## Os05g0208000 protein (Os05g0208000) in Oryza sativa

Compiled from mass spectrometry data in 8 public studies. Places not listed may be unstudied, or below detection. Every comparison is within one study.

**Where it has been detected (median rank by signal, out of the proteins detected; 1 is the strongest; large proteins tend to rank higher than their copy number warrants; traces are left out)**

- seed — #350 of 6000 (1 study)
- shoot — #330 of 4300 (1 study)
- shoot (Oryza sativa with Rhizoctonia solani) — #360 of 4300 (1 study)
- leaf — #650 of 7500 (5 studies, 270 to 890)
- cultured cells — #380 of 1900 (1 study)
- seedling — #640 of 4200 (1 study)

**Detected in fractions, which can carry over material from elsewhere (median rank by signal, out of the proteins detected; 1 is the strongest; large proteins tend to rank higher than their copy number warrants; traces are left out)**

- shoot, extracellular vesicles (Oryza sativa with Rhizoctonia solani) — #210 of 3300 (1 study)
- shoot, extracellular vesicles — #340 of 3900 (1 study)